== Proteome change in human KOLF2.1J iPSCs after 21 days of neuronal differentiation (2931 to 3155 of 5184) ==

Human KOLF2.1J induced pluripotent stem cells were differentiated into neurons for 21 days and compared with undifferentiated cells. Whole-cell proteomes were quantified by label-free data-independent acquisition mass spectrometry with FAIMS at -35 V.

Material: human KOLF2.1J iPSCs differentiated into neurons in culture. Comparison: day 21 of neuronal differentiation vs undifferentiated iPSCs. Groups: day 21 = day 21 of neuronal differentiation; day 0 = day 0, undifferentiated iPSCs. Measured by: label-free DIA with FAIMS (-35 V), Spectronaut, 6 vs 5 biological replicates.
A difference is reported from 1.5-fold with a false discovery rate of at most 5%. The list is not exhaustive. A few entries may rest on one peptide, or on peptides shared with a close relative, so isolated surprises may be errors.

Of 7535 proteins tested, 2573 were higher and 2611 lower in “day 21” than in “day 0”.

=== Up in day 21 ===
DOLK, Dolichol kinase	3×, 4/4 agree
FAM177A1, Protein FAM177A1	3×, 6/6 agree
TWF1, Twinfilin-1	3×, 6/6 agree
BRAF, Serine/threonine-protein kinase B-raf	3×, 6/6 agree
AIP, AH receptor-interacting protein	3×, 6/6 agree
NAGLU, Alpha-N-acetylglucosaminidase	3×, 6/6 agree
CALCOCO2, Calcium-binding and coiled-coil domain-containing protein 2	3×, 5/5 agree
ZNF445, Zinc finger protein 445	3×, 6/6 agree
BORCS6, BLOC-1-related complex subunit 6	3×, 6/6 agree
RBM4B, RNA-binding protein 4B	3×, 6/6 agree
PPP6R2, Protein phosphatase 6 regulatory subunit 2	3×, 6/6 agree
ACADM, Medium-chain specific acyl-CoA dehydrogenase, mitochondrial	3×, 6/6 agree
AP2S1, AP-2 complex subunit sigma	3×, 6/6 agree
PARK7, Parkinson disease protein 7	3×, 6/6 agree
AKR1B1, Aldo-keto reductase family 1 member B1	3×, 6/6 agree
FHOD3, FH1/FH2 domain-containing protein 3	3×, 6/6 agree
ATG2B, Autophagy-related protein 2 homolog B	3×, 6/6 agree
MEAK7, MTOR-associated protein MEAK7	3×, 6/6 agree
SNX18, Sorting nexin-18	3×, 6/6 agree
CCDC88A, Girdin	3×, 6/6 agree
RBBP9, Serine hydrolase RBBP9	3×, 6/6 agree
CRBN, Protein cereblon	3×, 6/6 agree
PANK4, 4'-phosphopantetheine phosphatase	3×, 6/6 agree
SORBS1, Sorbin and SH3 domain-containing protein 1	3×, 6/6 agree
SDF2, Stromal cell-derived factor 2	3×, 6/6 agree
WBP2, WW domain binding protein 2	3×, 6/6 agree
TTBK2, Tau-tubulin kinase 2	3×, 4/4 agree
MICAL1, [F-actin]-monooxygenase MICAL1	3×, 6/6 agree
SPRED2, Sprouty-related, EVH1 domain-containing protein 2	3×, 6/6 agree
C11orf68, UPF0696 protein C11orf68	3×, 6/6 agree
STMN3, Stathmin-3	3×, 6/6 agree
NCALD, Neurocalcin-delta	3×, 6/6 agree
GPAM, Glycerol-3-phosphate acyltransferase 1, mitochondrial	3×, 5/5 agree
RASA4B/RASA4, Ras GTPase-activating protein 4B	3×, 6/6 agree
CAMSAP1, Calmodulin-regulated spectrin-associated protein 1	2.9×, 6/6 agree
CLN5, Bis(monoacylglycero)phosphate synthase CLN5	2.9×, 6/6 agree
VPS50, Syndetin	2.9×, 6/6 agree
MARK3, MAP/microtubule affinity-regulating kinase 3	2.9×, 6/6 agree
WDR26, WD repeat-containing protein 26	2.9×, 6/6 agree
LETM1, Mitochondrial proton/calcium exchanger protein	2.9×, 6/6 agree
PCOLCE2, Procollagen C-endopeptidase enhancer 2	2.9×, 6/6 agree
ANKIB1, Ankyrin repeat and IBR domain-containing protein 1	2.9×, 6/6 agree
FAM210A, Protein FAM210A	2.9×, 2/2 agree
MARCKS, Myristoylated alanine-rich C-kinase substrate	2.9×, 6/6 agree
CYB5R4, Cytochrome b5 reductase 4	2.9×, 6/6 agree
PCIF1, mRNA (2'-O-methyladenosine-N(6)-)-methyltransferase	2.9×, 6/6 agree
ZNF664, Zinc finger protein 664	2.9×, 6/6 agree
ALG9, Alpha-1,2-mannosyltransferase ALG9	2.9×, 6/6 agree
TMSB4X, Thymosin beta-4	2.9×, 6/6 agree
TADA2B, Transcriptional adapter 2-beta	2.9×, 6/6 agree
PEA15, Astrocytic phosphoprotein PEA-15	2.9×, 5/5 agree
AMPD2, AMP deaminase 2	2.9×, 6/6 agree
SH3GL2, Endophilin-A1	2.9×, 6/6 agree
NF2, Merlin	2.9×, 6/6 agree
GBA1, Lysosomal acid glucosylceramidase	2.9×, 6/6 agree
ARL3, ADP-ribosylation factor-like protein 3	2.9×, 6/6 agree
ISL2, Insulin gene enhancer protein ISL-2	2.9×, 6/6 agree
FAM200C, Protein FAM200C	2.9×, 5/5 agree
PTPN9, Tyrosine-protein phosphatase non-receptor type 9	2.9×, 6/6 agree
SCAPER, S phase cyclin A-associated protein in the endoplasmic reticulum	2.9×, 6/6 agree
PRKCA, Protein kinase C alpha type	2.9×, 6/6 agree
VCPKMT, Protein N-lysine methyltransferase METTL21D	2.9×, 6/6 agree
ARVCF, Splicing regulator ARVCF	2.9×, 6/6 agree
ACBD5, Acyl-CoA-binding domain-containing protein 5	2.9×, 6/6 agree
RAB33B, Ras-related protein Rab-33B	2.9×, 6/6 agree
KDM1B, Lysine-specific histone demethylase 2	2.9×, 6/6 agree
PUDP, Pseudouridine-5'-phosphatase	2.9×, 6/6 agree
SMYD2, N-lysine methyltransferase SMYD2	2.9×, 6/6 agree
PANX1, Pannexin-1	2.9×, 6/6 agree
DENND4B, DENN domain-containing protein 4B	2.9×, 6/6 agree
DNM1L, Dynamin-1-like protein	2.8×, 6/6 agree
CKMT1A, Creatine kinase U-type, mitochondrial	2.8×, 6/6 agree
DYNC1LI2, Cytoplasmic dynein 1 light intermediate chain 2	2.8×, 6/6 agree
POMGNT2, Protein O-linked-mannose beta-1,4-N-acetylglucosaminyltransferase 2	2.8×, 6/6 agree
PRKAA1, 5'-AMP-activated protein kinase catalytic subunit alpha-1	2.8×, 6/6 agree
MECR, Enoyl-[acyl-carrier-protein] reductase, mitochondrial	2.8×, 6/6 agree
KIAA0319L, Dyslexia-associated protein KIAA0319-like protein	2.8×, 6/6 agree
FAM169A, Soluble lamin-associated protein of 75 kDa	2.8×, 6/6 agree
H1-10, Histone H1.10	2.8×, 6/6 agree
TBCEL, Tubulin-specific chaperone cofactor E-like protein	2.8×, 6/6 agree
RAC1, Ras-related C3 botulinum toxin substrate 1	2.8×, 6/6 agree
NRAS, GTPase NRas	2.8×, 6/6 agree
GPC6, Glypican-6	2.8×, 6/6 agree
PAK2, Serine/threonine-protein kinase PAK 2	2.8×, 6/6 agree
NES, Nestin	2.8×, 6/6 agree
KDM3B, Lysine-specific demethylase 3B	2.8×, 6/6 agree
TMEM126A, Transmembrane protein 126A	2.8×, 6/6 agree
SCARB2, Lysosome membrane protein 2	2.8×, 6/6 agree
FKBP9, Peptidyl-prolyl cis-trans isomerase FKBP9	2.8×, 4/4 agree
FBXO11, F-box only protein 11	2.8×, 5/5 agree
URGCP, Up-regulator of cell proliferation	2.8×, 6/6 agree
GATM, Glycine amidinotransferase, mitochondrial	2.8×, 6/6 agree
PRKX, cAMP-dependent protein kinase catalytic subunit PRKX	2.8×, 6/6 agree
LMO1, Rhombotin-1	2.8×, 6/6 agree
LIG4, DNA ligase 4	2.8×, 6/6 agree
NDUFV2, NADH dehydrogenase [ubiquinone] flavoprotein 2, mitochondrial	2.8×, 6/6 agree
SH2B1, SH2B adapter protein 1	2.8×, 6/6 agree
JAM3, Junctional adhesion molecule C	2.8×, 6/6 agree
TAOK1, Serine/threonine-protein kinase TAO1	2.8×, 6/6 agree
NBEA, Neurobeachin	2.8×, 6/6 agree
PTMS, Parathymosin	2.8×, 2/2 agree
FKBP7, Peptidyl-prolyl cis-trans isomerase FKBP7	2.8×, 6/6 agree
CD59, CD59 glycoprotein	2.8×, 6/6 agree
VAPB, Vesicle-associated membrane protein-associated protein B/C	2.8×, 6/6 agree
RAB11FIP5, Rab11 family-interacting protein 5	2.8×, 6/6 agree
PIK3CD, Phosphatidylinositol 4,5-bisphosphate 3-kinase catalytic subunit delta isoform	2.8×, 6/6 agree
HACD3, Very-long-chain (3R)-3-hydroxyacyl-CoA dehydratase 3	2.8×, 6/6 agree
FN3KRP, Ketosamine-3-kinase	2.8×, 6/6 agree
STMN1, Stathmin	2.8×, 6/6 agree
MTMR9, Myotubularin-related protein 9	2.8×, 6/6 agree
FBXL15, F-box/LRR-repeat protein 15	2.8×, 6/6 agree
DYNLT1, Dynein light chain Tctex-type 1	2.8×, 6/6 agree
CHST8, Carbohydrate sulfotransferase 8	2.8×, 6/6 agree

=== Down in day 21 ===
TMEM214, Transmembrane protein 214	2.6×, 6/6 agree
HSP90B1, Endoplasmin	2.6×, 6/6 agree
RPS6, Small ribosomal subunit protein eS6	2.6×, 6/6 agree
POLR1C, DNA-directed RNA polymerases I and III subunit RPAC1	2.6×, 6/6 agree
TMEM128, Transmembrane protein 128	2.6×, 5/5 agree
C1orf52, UPF0690 protein C1orf52	2.6×, 6/6 agree
RPL5, Large ribosomal subunit protein uL18	2.6×, 6/6 agree
NOM1, Nucleolar MIF4G domain-containing protein 1	2.5×, 6/6 agree
SIN3A, Paired amphipathic helix protein Sin3a	2.5×, 6/6 agree
ZNF286A, Zinc finger protein 286A	2.5×, 2/2 agree
NUMB, Protein numb homolog	2.5×, 6/6 agree
SYF2, Pre-mRNA-splicing factor SYF2	2.5×, 5/5 agree
PARD3, Partitioning defective 3 homolog	2.5×, 6/6 agree
GPA33, Cell surface A33 antigen	2.5×, 3/3 agree
KAT8, Histone acetyltransferase KAT8	2.5×, 6/6 agree
N4BP3, NEDD4-binding protein 3	2.5×, 5/5 agree
R3HDM1, R3H domain-containing protein 1	2.5×, 4/4 agree
PPAT, Amidophosphoribosyltransferase	2.5×, 6/6 agree
AFG2A, ATPase family gene 2 protein homolog A	2.5×, 6/6 agree
CHD8, Chromodomain-helicase-DNA-binding protein 8	2.5×, 6/6 agree
ZNF791, Zinc finger protein 791	2.5×, 2/2 agree
PRR12, Proline-rich protein 12	2.5×, 6/6 agree
KLHL12, Kelch-like protein 12	2.5×, 6/6 agree
RCC1L, RCC1-like G exchanging factor-like protein	2.5×, 6/6 agree
HOOK2, Protein Hook homolog 2	2.5×, 6/6 agree
DOCK1, Dedicator of cytokinesis protein 1	2.5×, 5/6 agree
PBXIP1, Pre-B-cell leukemia transcription factor-interacting protein 1	2.5×, 6/6 agree
RPL7, Large ribosomal subunit protein uL30	2.5×, 6/6 agree
TPR, Nucleoprotein TPR	2.5×, 6/6 agree
SUGP1, SURP and G-patch domain-containing protein 1	2.5×, 6/6 agree
YY1, Transcriptional repressor protein YY1	2.5×, 6/6 agree
PDCD10, Programmed cell death protein 10	2.5×, 6/6 agree
PPP1R10, Serine/threonine-protein phosphatase 1 regulatory subunit 10	2.5×, 6/6 agree
USP25, Ubiquitin carboxyl-terminal hydrolase 25	2.5×, 6/6 agree
IFT81, Intraflagellar transport protein 81 homolog	2.5×, 6/6 agree
RNF2, E3 ubiquitin-protein ligase RING2	2.5×, 6/6 agree
ARAF, Serine/threonine-protein kinase A-Raf	2.5×, 6/6 agree
LCOR	2.5×, 5/6 agree
DRAXIN, Draxin	2.5×, 2/2 agree
ZC3HC1, Zinc finger C3HC-type protein 1	2.5×, 6/6 agree
NDC1, Nucleoporin NDC1	2.5×, 6/6 agree
SLC2A3, Solute carrier family 2, facilitated glucose transporter member 3	2.5×, 6/6 agree
SDC1, Syndecan-1	2.5×, 6/6 agree
AHCTF1, Protein ELYS	2.5×, 6/6 agree
RTTN, Rotatin	2.5×, 5/5 agree
PPIL2, RING-type E3 ubiquitin-protein ligase PPIL2	2.5×, 6/6 agree
EIF3H, Eukaryotic translation initiation factor 3 subunit H	2.5×, 6/6 agree
RSF1, Remodeling and spacing factor 1	2.5×, 6/6 agree
SRA1, Steroid receptor RNA activator 1	2.5×, 5/5 agree
HLTF, Helicase-like transcription factor	2.5×, 6/6 agree
CEP78, Centrosomal protein of 78 kDa	2.5×, 4/4 agree
MIX23, Protein MIX23	2.5×, 6/6 agree
GOLGA5, Golgin subfamily A member 5	2.5×, 6/6 agree
SLC44A1, Choline transporter-like protein 1	2.5×, 6/6 agree
MICU2, Calcium uptake protein 2, mitochondrial	2.5×, 6/6 agree
GPT2, Alanine aminotransferase 2	2.5×, 6/6 agree
WBP11, WW domain-binding protein 11	2.5×, 6/6 agree
PHAX, Phosphorylated adapter RNA export protein	2.5×, 5/5 agree
RPL35, Large ribosomal subunit protein uL29	2.5×, 6/6 agree
PCNP, PEST proteolytic signal-containing nuclear protein	2.5×, 6/6 agree
VRK1, Serine/threonine-protein kinase VRK1	2.5×, 6/6 agree
NUDCD1, NudC domain-containing protein 1	2.5×, 6/6 agree
NOSIP, Nitric oxide synthase-interacting protein	2.5×, 6/6 agree
KLHL7, Kelch-like protein 7	2.5×, 6/6 agree
ARV1, Protein ARV1	2.5×, 6/6 agree
MRM1, rRNA methyltransferase 1, mitochondrial	2.5×, 6/6 agree
CDC5L, Cell division cycle 5-like protein	2.5×, 6/6 agree
CSTF1, Cleavage stimulation factor subunit 1	2.5×, 6/6 agree
FBXO3, F-box only protein 3	2.5×, 6/6 agree
CNOT4, CCR4-NOT transcription complex subunit 4	2.5×, 6/6 agree
RBM42, RNA-binding protein 42	2.5×, 6/6 agree
DGCR8, Microprocessor complex subunit DGCR8	2.5×, 6/6 agree
HYCC1, Hyccin	2.5×, 5/5 agree
AK2, Adenylate kinase 2, mitochondrial	2.5×, 6/6 agree
CMSS1, Protein CMSS1	2.5×, 6/6 agree
RRP9, U3 small nucleolar RNA-interacting protein 2	2.5×, 6/6 agree
SUDS3, Sin3 histone deacetylase corepressor complex component SDS3	2.5×, 6/6 agree
SYT6, Synaptotagmin-6	2.4×, 3/3 agree
ZC3H11A, Zinc finger CCCH domain-containing protein 11A	2.4×, 6/6 agree
CUSTOS, Protein CUSTOS	2.4×, 6/6 agree
TICAM2, TIR domain-containing adapter molecule 2	2.4×, 6/6 agree
DNPEP, Aspartyl aminopeptidase	2.4×, 6/6 agree
UBE3D, E3 ubiquitin-protein ligase E3D	2.4×, 5/5 agree
FDFT1, Squalene synthase	2.4×, 6/6 agree
CTH, Cystathionine gamma-lyase	2.4×, 6/6 agree
SPPL2A, Signal peptide peptidase-like 2A	2.4×, 6/6 agree
SAXO3, Stabilizer of axonemal microtubules 3	2.4×, 6/6 agree
PANK3, Pantothenate kinase 3	2.4×, 4/4 agree
POLR3A, DNA-directed RNA polymerase III subunit RPC1	2.4×, 6/6 agree
SURF2, Surfeit locus protein 2	2.4×, 6/6 agree
ACTR5, Actin-related protein 5	2.4×, 6/6 agree
RFX7, DNA-binding protein RFX7	2.4×, 4/4 agree
TRMT112, Multifunctional methyltransferase subunit TRM112-like protein	2.4×, 6/6 agree
PUM1, Pumilio homolog 1	2.4×, 6/6 agree
RPS5, Small ribosomal subunit protein uS7	2.4×, 6/6 agree
FBXL12, F-box/LRR-repeat protein 12	2.4×, 6/6 agree
NOL8, Nucleolar protein 8	2.4×, 6/6 agree
PRRC2A, Protein PRRC2A	2.4×, 6/6 agree
KAT7, Histone acetyltransferase KAT7	2.4×, 6/6 agree
RPL27, Large ribosomal subunit protein eL27	2.4×, 6/6 agree
ZFP82, Zinc finger protein 82 homolog	2.4×, 5/5 agree
SUMO1, Small ubiquitin-related modifier 1	2.4×, 6/6 agree
KIF13B, Kinesin-like protein KIF13B	2.4×, 3/3 agree
POLR2C, DNA-directed RNA polymerase II subunit RPB3	2.4×, 6/6 agree
THOC1, THO complex subunit 1	2.4×, 6/6 agree
SNRPA1, U2 small nuclear ribonucleoprotein A'	2.4×, 6/6 agree
MID1, E3 ubiquitin-protein ligase Midline-1	2.4×, 6/6 agree
ZC3H7A, Zinc finger CCCH domain-containing protein 7A	2.4×, 6/6 agree
POM121C, Nuclear envelope pore membrane protein POM 121C	2.4×, 6/6 agree
ZMYM2, Zinc finger MYM-type protein 2	2.4×, 6/6 agree
MROH1, Maestro heat-like repeat-containing protein family member 1	2.4×, 6/6 agree
RNF114, E3 ubiquitin-protein ligase RNF114	2.4×, 6/6 agree